**elo-2, Long chain fatty acid elongase 2 in Caenorhabditis elegans**

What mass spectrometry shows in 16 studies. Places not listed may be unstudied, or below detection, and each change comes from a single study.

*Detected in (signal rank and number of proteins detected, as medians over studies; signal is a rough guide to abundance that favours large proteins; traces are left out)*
* intestine	no. 300 of 2100 (1 study)
* gravid adult	no. 610 of 3400 (1 study)
* larva	no. 1100 of 3300 (1 study)
* whole body	no. 1900 of 5100 (5 studies, 1800 to 3400)
* whole organism	no. 2000 of 5200 (2 studies, 670 to 3400)
* whole animal	no. 2400 of 5500 (2 studies, 1900 to 2800)

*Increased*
* L3 larvae (exiting dauer) vs dauer larvae — whole daf-2(e1370) mutant Caenorhabditis elegans larvae — quantified only in L3 larva (n=3)
* vhl-1(ok161) mutant vs wild type — young adult Caenorhabditis elegans worms — 1.8-fold (n=3)

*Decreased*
* UV-B (60 mJ/cm2, 6 h) vs mock treatment — whole L1 larvae of Caenorhabditis elegans (wild type N2) — 3.8-fold (n=5)
* UV-B (60 mJ/cm2, 6 h) vs mock treatment — whole L1 larvae of Caenorhabditis elegans lin-52(n771) mutants — 4-fold (n=5)
* day 6 vs day 0, wild type — insoluble protein aggregates from Caenorhabditis elegans — 12-fold (n=3)
* day 5 vs day 1 of adulthood, wild type — whole adult C. elegans worms — 1.6-fold (n=4)
* day 15 vs day 1 of adulthood, wild type — whole adult C. elegans worms — 4.4-fold (n=4)
* daf-2(e1370) vs wild type, both at day 15 of adulthood — whole adult C. elegans worms — 2.3-fold (n=4)
* tif-1A RNAi vs control RNAi at adult day 12 — whole adult Caenorhabditis elegans worms fed E. coli HT115 — 1.5-fold (n=5)
* adult day 12 vs adult day 2, both control RNAi — whole adult Caenorhabditis elegans worms fed E. coli HT115 — 2.3-fold (n=5)
* cisplatin (300 ug/ml, 6 h) vs untreated, in sek-1 mutants — 1-day-old adult Caenorhabditis elegans sek-1 mutant worms — 1.6-fold (n=4)

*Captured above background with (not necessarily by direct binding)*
* ENDU-2::EGFP pull-down vs control pull-down — anti-GFP immunoprecipitates from Caenorhabditis elegans animals — quantified only in ENDU-2 IP (n=2)

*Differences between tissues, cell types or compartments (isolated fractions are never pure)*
* gonad vs intestine, single-worm tissue — Caenorhabditis elegans — 52-fold lower (n=6)
* gonad vs intestine, tissue pooled from five worms — Caenorhabditis elegans — 180-fold lower (n=4)
* gonad vs intestine — Caenorhabditis elegans — quantified only in intestine (n=3)